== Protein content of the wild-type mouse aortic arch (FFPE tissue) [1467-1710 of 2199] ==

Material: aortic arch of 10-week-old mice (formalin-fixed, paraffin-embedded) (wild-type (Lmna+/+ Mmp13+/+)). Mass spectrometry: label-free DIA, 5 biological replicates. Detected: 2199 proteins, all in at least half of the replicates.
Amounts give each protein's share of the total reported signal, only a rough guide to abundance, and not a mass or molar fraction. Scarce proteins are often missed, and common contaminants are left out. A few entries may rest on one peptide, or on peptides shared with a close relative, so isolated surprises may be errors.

Clybl (Citramalyl-CoA lyase, mitochondrial) [Q8R4N0]: 44 ppm; Ethe1 (Persulfide dioxygenase ETHE1, mitochondrial) [Q9DCM0]: 44 ppm; Abracl (Costars family protein ABRACL) [Q4KML4]: 44 ppm; Sgcb (Beta-sarcoglycan) [P82349]: 44 ppm; Serpina1a/Serpina1c (Alpha-1-antitrypsin 1-1) [P07758]: 44 ppm; Plgrkt (Plasminogen receptor (KT)) [Q9D3P8]: 44 ppm; Myo1d (Unconventional myosin-Id) [Q5SYD0]: 44 ppm; Naa15 (N-alpha-acetyltransferase 15, NatA auxiliary subunit) [Q80UM3]: 43 ppm; FAM120A (Constitutive coactivator of PPAR-gamma-like protein 1) [Q6A0A9]: 43 ppm; Eif3l (Eukaryotic translation initiation factor 3 subunit L) [Q8QZY1]: 43 ppm; Cisd1 (CDGSH iron-sulfur domain-containing protein 1) [Q91WS0]: 43 ppm; Ssr4 (Translocon-associated protein subunit delta) [Q62186]: 43 ppm; Pecam1 (Platelet endothelial cell adhesion molecule) [Q08481]: 43 ppm; Letmd1 (LETM1 domain-containing protein 1) [Q924L1]: 43 ppm; Rbm14 (RNA-binding protein 14) [Q8C2Q3]: 43 ppm; Thop1 (Thimet oligopeptidase) [Q8C1A5]: 42 ppm; Hsph1 (Heat shock protein 105 kDa) [Q61699]: 42 ppm; Scamp3 (Secretory carrier-associated membrane protein 3) [O35609]: 42 ppm; Erp44 (Endoplasmic reticulum resident protein 44) [Q9D1Q6]: 42 ppm; Cdipt (CDP-diacylglycerol--inositol 3-phosphatidyltransferase) [Q8VDP6]: 42 ppm; Otub1 (Ubiquitin thioesterase OTUB1) [Q7TQI3]: 42 ppm; Pcolce (Procollagen C-endopeptidase enhancer 1) [Q61398]: 42 ppm; Rbms1 (RNA-binding motif, single-stranded-interacting protein 1) [Q91W59]: 42 ppm; Psmd9 (26S proteasome non-ATPase regulatory subunit 9) [Q9CR00]: 42 ppm; Cryab (Alpha-crystallin B chain) [P23927]: 42 ppm; Lamp1 (Lysosome-associated membrane glycoprotein 1) [P11438]: 42 ppm; Ikbip (Inhibitor of nuclear factor kappa-B kinase-interacting protein) [Q9DBZ1]: 42 ppm; Ca1 (Carbonic anhydrase 1) [P13634]: 42 ppm; Map2k1 (Dual specificity mitogen-activated protein kinase kinase 1) [P31938]: 42 ppm.
Anp32e (Acidic leucine-rich nuclear phosphoprotein 32 family member E) [P97822]: 42 ppm; Hmox2 (Heme oxygenase 2) [O70252]: 42 ppm; Cnpy2 (Protein canopy homolog 2) [Q9QXT0]: 42 ppm; Prkar2a (cAMP-dependent protein kinase type II-alpha regulatory subunit) [P12367]: 42 ppm; Vps26b (Vacuolar protein sorting-associated protein 26B) [Q8C0E2]: 41 ppm; Cygb (Cytoglobin) [Q9CX80]: 41 ppm; Clip1 (CAP-Gly domain-containing linker protein 1) [Q922J3]: 41 ppm; Otud6b (Deubiquitinase OTUD6B) [Q8K2H2]: 41 ppm; Swap70 (Switch-associated protein 70) [Q6A028]: 41 ppm; Osbp (Oxysterol-binding protein 1) [Q3B7Z2]: 41 ppm; Serpinc1 (Antithrombin-III) [P32261]: 41 ppm; Bckdha (2-oxoisovalerate dehydrogenase subunit alpha, mitochondrial) [P50136]: 41 ppm; Ppic (Peptidyl-prolyl cis-trans isomerase C) [P30412]: 41 ppm; Ccn5 (CCN family member 5) [Q9Z0G4]: 41 ppm; Plpbp (Pyridoxal phosphate homeostasis protein) [Q9Z2Y8]: 41 ppm; Srrm2 (Serine/arginine repetitive matrix protein 2) [Q8BTI8]: 41 ppm; Cbr4 (3-oxoacyl-[acyl-carrier-protein] reductase) [Q91VT4]: 41 ppm; U2af2 (Splicing factor U2AF 65 kDa subunit) [P26369]: 41 ppm; Sestd1 (SEC14 domain and spectrin repeat-containing protein 1) [Q80UK0]: 41 ppm; Ddb1 (DNA damage-binding protein 1) [Q3U1J4]: 41 ppm; Slc25a13 (Electrogenic aspartate/glutamate antiporter SLC25A13, mitochondrial) [Q9QXX4]: 41 ppm; Etf1 (Eukaryotic peptide chain release factor subunit 1) [Q8BWY3]: 40 ppm; Psmd12 (26S proteasome non-ATPase regulatory subunit 12) [Q9D8W5]: 40 ppm; Eloc (Elongin-C) [P83940]: 40 ppm; Snx9 (Sorting nexin-9) [Q91VH2]: 40 ppm; Cops4 (COP9 signalosome complex subunit 4) [O88544]: 40 ppm; Skp1 (S-phase kinase-associated protein 1) [Q9WTX5]: 40 ppm; Npepps (Puromycin-sensitive aminopeptidase) [Q11011]: 40 ppm; Ppp3cb (Serine/threonine-protein phosphatase 2B catalytic subunit beta isoform) [P48453]: 40 ppm.
Hnrnpa0 (Heterogeneous nuclear ribonucleoprotein A0) [Q9CX86]: 40 ppm; U2af1 (Splicing factor U2AF 35 kDa subunit) [Q9D883]: 40 ppm; Stt3b (Dolichyl-diphosphooligosaccharide--protein glycosyltransferase subunit STT3B) [Q3TDQ1]: 40 ppm; Cav3 (Caveolin-3) [P51637]: 40 ppm; Arrb1 (Beta-arrestin-1) [Q8BWG8]: 40 ppm, seen in 4 of 5; Ighg/Ighg2a (Ig gamma-2A chain C region, A allele) [P01863]: 40 ppm; Acsf2 (Medium-chain acyl-CoA ligase ACSF2, mitochondrial) [Q8VCW8]: 40 ppm; Serpina1d (Alpha-1-antitrypsin 1-4) [Q00897]: 40 ppm; Eif1/Eif1b (Eukaryotic translation initiation factor 1) [P48024]: 40 ppm; Sparc (SPARC) [P07214]: 40 ppm; Prickle2 (Prickle-like protein 2) [Q80Y24]: 40 ppm; Sf3b1 (Splicing factor 3B subunit 1) [Q99NB9]: 40 ppm; Hs1bp3 (HCLS1-binding protein 3) [Q3TC93]: 40 ppm; Gstz1 (Maleylacetoacetate isomerase) [Q9WVL0]: 39 ppm; Eif2s2 (Eukaryotic translation initiation factor 2 subunit 2) [Q99L45]: 39 ppm; Cpped1 (Serine/threonine-protein phosphatase CPPED1) [Q8BFS6]: 39 ppm, seen in 4 of 5; Srsf5 (Serine/arginine-rich splicing factor 5) [O35326]: 39 ppm; Ctnnd1 (Catenin delta-1) [P30999]: 39 ppm; Nckap1 (Nck-associated protein 1) [P28660]: 39 ppm; Eif4a3 (Eukaryotic initiation factor 4A-III) [Q91VC3]: 39 ppm; Ndufa5 (NADH dehydrogenase [ubiquinone] 1 alpha subcomplex subunit 5) [Q9CPP6]: 39 ppm; Lcp1 (Plastin-2) [Q61233]: 39 ppm; Dnaja2 (DnaJ homolog subfamily A member 2) [Q9QYJ0]: 39 ppm; Cstb (Cystatin-B) [Q62426]: 39 ppm; Dcps (m7GpppX diphosphatase) [Q9DAR7]: 38 ppm; Phpt1 (14 kDa phosphohistidine phosphatase) [Q9DAK9]: 38 ppm; Pcyox1 (Prenylcysteine oxidase 1) [Q9CQF9]: 38 ppm; Ube2k (Ubiquitin-conjugating enzyme E2 K) [P61087]: 38 ppm; Lap3 (Cytosol aminopeptidase) [Q9CPY7]: 38 ppm.
Gc (Vitamin D-binding protein) [P21614]: 38 ppm; Psmd8 (26S proteasome non-ATPase regulatory subunit 8) [Q9CX56]: 38 ppm; Map3k20 (Mitogen-activated protein kinase kinase kinase 20) [Q9ESL4]: 38 ppm; Ugcg (Ceramide glucosyltransferase) [O88693]: 38 ppm; P4ha1 (Prolyl 4-hydroxylase subunit alpha-1) [Q60715]: 38 ppm; Bpgm (Bisphosphoglycerate mutase) [P15327]: 38 ppm; Timp3 (Metalloproteinase inhibitor 3) [P39876]: 38 ppm; Clec3b (Tetranectin) [P43025]: 38 ppm; Tmem258 (Dolichyl-diphosphooligosaccharide--protein glycosyltransferase subunit TMEM258) [P61166]: 38 ppm; H2-K1 (H-2 class I histocompatibility antigen, K-B alpha chain) [P01901]: 38 ppm; Trap1 (Heat shock protein 75 kDa, mitochondrial) [Q9CQN1]: 38 ppm; Adpgk (ADP-dependent glucokinase) [Q8VDL4]: 37 ppm; Hm13 (Signal peptide peptidase) [Q9D8V0]: 37 ppm; Cdv3 (Protein CDV3) [Q4VAA2]: 37 ppm; Efhd1 (EF-hand domain-containing protein D1) [Q9D4J1]: 37 ppm; Ckmt2 (Creatine kinase S-type, mitochondrial) [Q6P8J7]: 37 ppm; Fubp1 (Far upstream element-binding protein 1) [Q91WJ8]: 37 ppm; Hnrnpul1 (Heterogeneous nuclear ribonucleoprotein U-like protein 1) [Q8VDM6]: 37 ppm; Ruvbl2 (RuvB-like 2) [Q9WTM5]: 37 ppm; Cers2 (Ceramide synthase 2) [Q924Z4]: 37 ppm; Plod3 (Multifunctional procollagen lysine hydroxylase and glycosyltransferase LH3) [Q9R0E1]: 37 ppm; Cope (Coatomer subunit epsilon) [O89079]: 37 ppm; Pbxip1 (Pre-B-cell leukemia transcription factor-interacting protein 1) [Q3TVI8]: 37 ppm; Mia3 (Transport and Golgi organization protein 1 homolog) [Q8BI84]: 37 ppm; Akr7a2 (Aflatoxin B1 aldehyde reductase member 2) [Q8CG76]: 37 ppm; Scrn1 (Secernin-1) [Q9CZC8]: 37 ppm; Mxra8 (Matrix remodeling-associated protein 8) [Q9DBV4]: 37 ppm; Mtnd4 (NADH-ubiquinone oxidoreductase chain 4) [P03911]: 37 ppm; Gorasp2 (Golgi reassembly-stacking protein 2) [Q99JX3]: 37 ppm.
Sh3glb1 (Endophilin-B1) [Q9JK48]: 37 ppm; Arl3 (ADP-ribosylation factor-like protein 3) [Q9WUL7]: 37 ppm; Mlec (Malectin) [Q6ZQI3]: 37 ppm; Poglut1 (Protein O-glucosyltransferase 1) [Q8BYB9]: 37 ppm; Rnf20 (E3 ubiquitin-protein ligase BRE1A) [Q5DTM8]: 36 ppm; Cct2 (T-complex protein 1 subunit beta) [P80314]: 36 ppm; Trmt112 (Multifunctional methyltransferase subunit TRM112-like protein) [Q9DCG9]: 36 ppm; Gmfb (Glia maturation factor beta) [Q9CQI3]: 36 ppm; Mdp1 (Magnesium-dependent phosphatase 1) [Q9D967]: 36 ppm; Snx5 (Sorting nexin-5) [Q9D8U8]: 36 ppm; Bax (Apoptosis regulator BAX) [Q07813]: 36 ppm; Prpf8 (Pre-mRNA-processing-splicing factor 8) [Q99PV0]: 36 ppm; Sf3b3 (Splicing factor 3B subunit 3) [Q921M3]: 36 ppm; Agpat3 (1-acyl-sn-glycerol-3-phosphate acyltransferase gamma) [Q9D517]: 36 ppm; Mfsd10 (Major facilitator superfamily domain-containing protein 10) [Q9D2V8]: 36 ppm; Prep (Prolyl endopeptidase) [Q9QUR6]: 36 ppm; Chp1 (Calcineurin B homologous protein 1) [P61022]: 36 ppm; Jup (Junction plakoglobin) [Q02257]: 36 ppm; Opa1 (Dynamin-like GTPase OPA1, mitochondrial) [P58281]: 36 ppm; Kctd12 (BTB/POZ domain-containing protein KCTD12) [Q6WVG3]: 36 ppm; Col12a1 (Collagen alpha-1(XII) chain) [Q60847]: 36 ppm; Brk1 (Protein BRICK1) [Q91VR8]: 36 ppm; Sgta (Small glutamine-rich tetratricopeptide repeat-containing protein alpha) [Q8BJU0]: 36 ppm; Atp5mg (ATP synthase F(0) complex subunit g, mitochondrial) [Q9CPQ8]: 36 ppm; Fkbp3 (Peptidyl-prolyl cis-trans isomerase FKBP3) [Q62446]: 35 ppm; Adsl (Adenylosuccinate lyase) [P54822]: 35 ppm; Mgst1 (Microsomal glutathione S-transferase 1) [Q91VS7]: 35 ppm; Loxl3 (Lysyl oxidase homolog 3) [Q9Z175]: 35 ppm; Vapa (Vesicle-associated membrane protein-associated protein A) [Q9WV55]: 35 ppm.
Akap12 (A-kinase anchor protein 12) [Q9WTQ5]: 35 ppm; Cdh2 (Cadherin-2) [P15116]: 35 ppm; Q8VE95 (UPF0598 protein C8orf82 homolog): 35 ppm, seen in 4 of 5; Hspa4l (Heat shock 70 kDa protein 4L) [P48722]: 35 ppm; Ssr3 (Translocon-associated protein subunit gamma) [Q9DCF9]: 35 ppm; Nsf (Vesicle-fusing ATPase) [P46460]: 35 ppm; Fxr1 (RNA-binding protein FXR1) [Q61584]: 35 ppm; Colgalt1 (Procollagen galactosyltransferase 1) [Q8K297]: 35 ppm; Rcn2 (Reticulocalbin-2) [Q8BP92]: 35 ppm; Rida (2-iminobutanoate/2-iminopropanoate deaminase) [P52760]: 35 ppm, seen in 4 of 5; Gyg1 (Glycogenin-1) [Q9R062]: 35 ppm; Pepd (Xaa-Pro dipeptidase) [Q11136]: 35 ppm; Rps29 (Small ribosomal subunit protein uS14) [P62274]: 35 ppm; Copg1 (Coatomer subunit gamma-1) [Q9QZE5]: 34 ppm; Psmd7 (26S proteasome non-ATPase regulatory subunit 7) [P26516]: 34 ppm; Hnrnpf (Heterogeneous nuclear ribonucleoprotein F) [Q9Z2X1]: 34 ppm; Ahsg (Alpha-2-HS-glycoprotein) [P29699]: 34 ppm; Ppfibp1 (Liprin-beta-1) [Q8C8U0]: 34 ppm; Galnt2 (Polypeptide N-acetylgalactosaminyltransferase 2) [Q6PB93]: 34 ppm; Hagh (Hydroxyacylglutathione hydrolase, mitochondrial) [Q99KB8]: 34 ppm; Sf3a3 (Splicing factor 3A subunit 3) [Q9D554]: 34 ppm; Scgb1a1 (Uteroglobin) [Q06318]: 34 ppm; Gart (Trifunctional purine biosynthetic protein adenosine-3) [Q64737]: 34 ppm; Pcnp (PEST proteolytic signal-containing nuclear protein) [Q6P8I4]: 34 ppm; Adss1 (Adenylosuccinate synthetase isozyme 1) [P28650]: 34 ppm; Zmpste24 (CAAX prenyl protease 1 homolog) [Q80W54]: 34 ppm; Lxn (Latexin) [P70202]: 34 ppm; Smc3 (Structural maintenance of chromosomes protein 3) [Q9CW03]: 34 ppm, seen in 4 of 5; Pcyt1a (Choline-phosphate cytidylyltransferase A) [P49586]: 34 ppm.
Psmb3 (Proteasome subunit beta type-3) [Q9R1P1]: 34 ppm; Myh4 (Myosin-4) [Q5SX39]: 34 ppm; Adcy5 (Adenylate cyclase type 5) [P84309]: 34 ppm; Capn1 (Calpain-1 catalytic subunit) [O35350]: 34 ppm; Coq9 (Ubiquinone biosynthesis protein COQ9, mitochondrial) [Q8K1Z0]: 34 ppm; Rock2 (Rho-associated protein kinase 2) [P70336]: 34 ppm; Fxr2 (RNA-binding protein FXR2) [Q9WVR4]: 34 ppm; Cirbp (Cold-inducible RNA-binding protein) [P60824]: 34 ppm; Snrpe (Small nuclear ribonucleoprotein E) [P62305]: 34 ppm; Ehbp1l1 (EH domain-binding protein 1-like protein 1) [Q99MS7]: 33 ppm; Fam114a1 (Protein Noxp20) [Q9D281]: 33 ppm; Sfxn1 (Sideroflexin-1) [Q99JR1]: 33 ppm; Slc3a2 (Amino acid transporter heavy chain SLC3A2) [P10852]: 33 ppm; Snrpa1 (U2 small nuclear ribonucleoprotein A') [P57784]: 33 ppm; Apeh (Acylamino-acid-releasing enzyme) [Q8R146]: 33 ppm; Ube2i (SUMO-conjugating enzyme UBC9) [P63280]: 33 ppm; Tnpo1 (Transportin-1) [Q8BFY9]: 33 ppm; Camk2g (Calcium/calmodulin-dependent protein kinase type II subunit gamma) [Q923T9]: 33 ppm; Ufd1 (Ubiquitin recognition factor in ER-associated degradation protein 1) [P70362]: 33 ppm; Acyp1 (Acylphosphatase-1) [P56376]: 33 ppm; Eif3h (Eukaryotic translation initiation factor 3 subunit H) [Q91WK2]: 33 ppm; Sirt2 (NAD-dependent protein deacetylase sirtuin-2) [Q8VDQ8]: 33 ppm; Eif3f (Eukaryotic translation initiation factor 3 subunit F) [Q9DCH4]: 33 ppm; Sugt1 (Protein SGT1 homolog) [Q9CX34]: 33 ppm; Dnajb11 (DnaJ homolog subfamily B member 11) [Q99KV1]: 33 ppm; Ndufa7 (NADH dehydrogenase [ubiquinone] 1 alpha subcomplex subunit 7) [Q9Z1P6]: 33 ppm; Nomo1 (BOS complex subunit NOMO1) [Q6GQT9]: 33 ppm; Ctsb (Cathepsin B) [P10605]: 33 ppm; Hsd17b4 (Peroxisomal multifunctional enzyme type 2) [P51660]: 33 ppm.
Sts (Steryl-sulfatase) [P50427]: 32 ppm; Mug1 (Murinoglobulin-1) [P28665]: 32 ppm; Ntn1 (Netrin-1) [O09118]: 32 ppm; Macf1 (Microtubule-actin cross-linking factor 1, isoforms 1/2/3/4) [Q9QXZ0]: 32 ppm; Lars1 (Leucine--tRNA ligase, cytoplasmic) [Q8BMJ2]: 32 ppm; Fetub (Fetuin-B) [Q9QXC1]: 32 ppm; Fbln1 (Fibulin-1) [Q08879]: 32 ppm; Myl2 (Myosin regulatory light chain 2, ventricular/cardiac muscle isoform) [P51667]: 32 ppm; Csnk2a1 (Casein kinase II subunit alpha) [Q60737]: 32 ppm; Dhrs4 (Dehydrogenase/reductase SDR family member 4) [Q99LB2]: 32 ppm; Xdh (Xanthine dehydrogenase/oxidase) [Q00519]: 32 ppm; Mtatp8 (ATP synthase F(0) complex subunit 8) [P03930]: 32 ppm, seen in 4 of 5; Fahd2a (Oxaloacetate tautomerase Fahd2a, mitochondrial) [Q3TC72]: 32 ppm; Arhgap17 (Rho GTPase-activating protein 17) [Q3UIA2]: 32 ppm; Add3 (Gamma-adducin) [Q9QYB5]: 32 ppm; Prps1 (Ribose-phosphate pyrophosphokinase 1) [Q9D7G0]: 32 ppm; Bub3 (Mitotic checkpoint protein BUB3) [Q9WVA3]: 32 ppm; Acin1 (Apoptotic chromatin condensation inducer in the nucleus) [Q9JIX8]: 32 ppm; Stx7 (Syntaxin-7) [O70439]: 32 ppm; Cd44 (CD44 antigen) [P15379]: 32 ppm; Tm9sf4 (Transmembrane 9 superfamily member 4) [Q8BH24]: 32 ppm; Rps17 (Small ribosomal subunit protein eS17) [P63276]: 31 ppm; Tsn (Translin) [Q62348]: 31 ppm; Magt1 (Dolichyl-diphosphooligosaccharide--protein glycosyltransferase subunit MAGT1) [Q9CQY5]: 31 ppm; Pilrb2/Pilrb (Paired immunoglobulin-like type 2 receptor beta-2) [Q2YFS1]: 31 ppm, seen in 4 of 5; Strn3 (Striatin-3) [Q9ERG2]: 31 ppm; Stat3 (Signal transducer and activator of transcription 3) [P42227]: 31 ppm; Clint1 (Clathrin interactor 1) [Q99KN9]: 31 ppm, seen in 4 of 5; Myef2 (Myelin expression factor 2) [Q8C854]: 31 ppm.
Psmd1 (26S proteasome non-ATPase regulatory subunit 1) [Q3TXS7]: 31 ppm; Vwa8 (von Willebrand factor A domain-containing protein 8) [Q8CC88]: 31 ppm; Cab39 (Calcium-binding protein 39) [Q06138]: 31 ppm; Mob1b/Mob1a (MOB kinase activator 1B) [Q8BPB0]: 31 ppm; Ctnnb1 (Catenin beta-1) [Q02248]: 31 ppm; Ythdf1 (YTH domain-containing family protein 1) [P59326]: 31 ppm; Fis1 (Mitochondrial fission 1 protein) [Q9CQ92]: 31 ppm; Glrx3 (Glutaredoxin-3) [Q9CQM9]: 31 ppm; Ttc38 (Tetratricopeptide repeat protein 38) [A3KMP2]: 31 ppm; Plac9 (Placenta-specific protein 9) [Q8K262]: 31 ppm; Homer3 (Homer protein homolog 3) [Q99JP6]: 31 ppm; Acot7 (Cytosolic acyl coenzyme A thioester hydrolase) [Q91V12]: 31 ppm.